## PC O-31:0

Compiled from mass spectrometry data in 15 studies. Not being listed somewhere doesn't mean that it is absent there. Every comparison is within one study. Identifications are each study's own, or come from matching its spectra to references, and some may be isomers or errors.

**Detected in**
- skeletal muscle (Danio rerio) — 1 study
- HEK293 cells (Homo sapiens) — 1 study
- 22Rv1 cells (Homo sapiens) — 1 study
- HCT116 cells (Homo sapiens) — 1 study
- superior frontal grey matter (Homo sapiens) — 1 study
- superior frontal white matter (Homo sapiens) — 1 study
- superior parietal grey matter (Homo sapiens) — 1 study
- superior parietal white matter (Homo sapiens) — 1 study
- HCT116 spheroids (Homo sapiens) — 1 study
- HT-29 spheroids (Homo sapiens) — 1 study
- U2OS cells (Homo sapiens) — 1 study
- MIA PaCa-2 cells (Homo sapiens) — 1 study
- brown adipose tissue (Mus musculus) — 1 study
- ear skin (Mus musculus) — 1 study
- kidney (Mus musculus) — 1 study
- liver (Mus musculus) — 1 study
- heart (Mus musculus) — 1 study
- lung (Mus musculus) — 1 study
- CD8+ T cells (Mus musculus) — 1 study
- mPDAC1 cells (Mus musculus) — 1 study
- pancreatic cancer cells (Mus musculus) — 1 study
- blood serum (Rattus norvegicus) — 1 study
- kidney (Rattus norvegicus) — 1 study
- lung (Rattus norvegicus) — 1 study

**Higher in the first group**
- KrasG12D; Trp53-null mouse pancreatic ductal adenocarcinoma cells (mPDAC1) cultured in RPMI-1640 | lipid-depleted vs lipid-replete serum, in RPMI | 2.3-fold (n=3)
- KrasG12D; Trp53-null mouse pancreatic ductal adenocarcinoma cells (mPDAC1) cultured in TIFM | lipid-depleted vs lipid-replete serum, in TIFM | 2.8-fold (n=3)
- KrasG12D; Trp53-null mouse pancreatic ductal adenocarcinoma cells (mPDAC1) cultured in TIFM supplemented with 1.149 mM arginine | lipid-depleted vs lipid-replete serum, in TIFM + arginine | 3.8-fold (n=3)

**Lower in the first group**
- activated OT-I CD8+ T cells from mice expanded in culture | phosphoethanolamine (1 day) vs control medium | 2.1-fold (n=5)
- activated OT-I CD8+ T cells from mice expanded in culture | phosphoethanolamine (3 days) vs control medium | 3.3-fold (n=5)
- activated OT-I CD8+ T cells from mice expanded in culture | phosphoethanolamine (5 days) vs control medium | 3.6-fold (n=5)
- human HCT 116 colon carcinoma cells | outer layer of 3D spheroid vs 2D monolayer | 2.5-fold (n=4)